PRP45 – Pre-mRNA-processing protein 45 in Saccharomyces cerevisiae

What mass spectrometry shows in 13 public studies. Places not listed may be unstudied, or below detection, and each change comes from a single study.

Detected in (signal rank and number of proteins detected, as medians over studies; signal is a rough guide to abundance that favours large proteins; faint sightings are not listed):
* cultured cells; rank 1700 of 3900 (10 studies, middle half 1200 to 2300)

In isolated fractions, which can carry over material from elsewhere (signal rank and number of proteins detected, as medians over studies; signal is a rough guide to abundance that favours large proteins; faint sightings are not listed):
* cultured cells, 78,000 g pellet; rank 410 of 2800 (1 study)
* cultured cells, 24,000 g pellet; rank 610 of 3400 (1 study)
* cultured cells, 6,000 g pellet; rank 1100 of 4000 (1 study)
* cultured cells, 12,000 g pellet; rank 1100 of 3600 (1 study)

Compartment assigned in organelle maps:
* nucleus; yeast cells

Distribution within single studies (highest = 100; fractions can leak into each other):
* fractions of cultured cells: 78,000 g pellet 100, 24,000 g pellet 80, 6,000 g pellet 62, 12,000 g pellet 42, down to cytosol 10

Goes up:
* prior heat shock vs no heat shock, 1 h glucose starvation — haploid Saccharomyces cerevisiae cells grown in SCD medium — 1.6-fold (n=4)

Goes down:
* Zeocin vs untreated, in wild-type cells — chromatin fraction of alpha-factor G1-arrested Saccharomyces cerevisiae cells — 1.3-fold (n=3)
* atg13 pho81 double deletion vs wild type, both under nitrogen starvation — Saccharomyces cerevisiae W303-derived yeast cells — quantified only in WT N-starved (n=3)

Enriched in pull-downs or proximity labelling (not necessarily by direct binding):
* Prp43-TAP pull-down vs untagged control pull-down — TAP pull-downs from Saccharomyces cerevisiae BY4741 cells grown in YPD — 29-fold (n=4)

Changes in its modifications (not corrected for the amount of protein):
* S370 phosphorylation (P28004): nocodazole mitotic arrest (90 min) vs early S-phase (30 min) after release from G1 — W303 Saccharomyces cerevisiae cells synchronized in G1 with alpha factor and released — 1.5-fold higher (n=3)
* S374 phosphorylation (P28004): nocodazole mitotic arrest (90 min) vs early S-phase (30 min) after release from G1 — W303 Saccharomyces cerevisiae cells synchronized in G1 with alpha factor and released — 1.7-fold higher (n=3)